PDCD5 – Programmed cell death 5 in Sus scrofa

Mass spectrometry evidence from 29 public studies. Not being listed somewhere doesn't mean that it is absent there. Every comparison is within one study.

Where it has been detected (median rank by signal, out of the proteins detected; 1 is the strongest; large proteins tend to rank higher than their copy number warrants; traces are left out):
skeletal muscle; rank 61 of 780 (1 study)
oocytes; rank 210 of 1700 (1 study)
skeletal muscle; rank 430 of 3000 (1 study)
longissimus dorsi muscle; rank 600 of 5100 (1 study)
pancreatic ductal organoids; rank 840 of 8300 (1 study)
fermented sausage (Sus scrofa with Lactococcus lactis); rank 480 of 1900 (1 study)
pancreas; rank 880 of 6500 (2 studies, 870 to 890)
blood plasma; rank 360 of 1000 (1 study)
sperm; rank 540 of 1500 (2 studies, 420 to 650)
heart left ventricle; rank 760 of 2400 (2 studies, 720 to 780)
liver; rank 1200 of 5600 (1 study)
heart; rank 700 of 1400 (1 study)
lung; rank 1000 of 2800 (2 studies, 510 to 1500)
peripheral blood mononuclear cells; rank 1200 of 2800 (1 study)
lung upper lobe; rank 1200 of 2900 (1 study)
airway leukocytes; rank 1100 of 2400 (1 study)
lung lower lobe; rank 1300 of 3200 (1 study)
cerebral cortex; rank 1600 of 4600 (1 study)
sperm; rank 990 of 1700 (1 study)
endometrium; rank 1900 of 5100 (1 study)
heart; rank 1300 of 2400 (1 study)
granulosa cells; rank 1800 of 4300 (1 study)
lung; rank 1900 of 4200 (2 studies, 1200 to 2600)
caudate nucleus; rank 2400 of 5100 (1 study)
distal colon; rank 2000 of 3200 (1 study)
anterior pituitary cells; rank 2800 of 6400 (1 study)
jejunum; rank 2100 of 3500 (1 study)
stomach pylorus; rank 2000 of 3000 (1 study)

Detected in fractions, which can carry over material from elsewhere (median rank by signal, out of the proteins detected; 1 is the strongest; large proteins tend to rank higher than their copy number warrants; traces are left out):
heart, extracellular matrix; rank 110 of 530 (1 study)

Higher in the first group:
6 months vs 0 months old, large-body Lijiang pigs, in longissimus dorsi muscle of large-body Lijiang pigs: 2.2x (n=3)
6 months vs 0 months old, small-body Lijiang pigs, in longissimus dorsi muscle of small-body Lijiang pigs: 2x (n=3)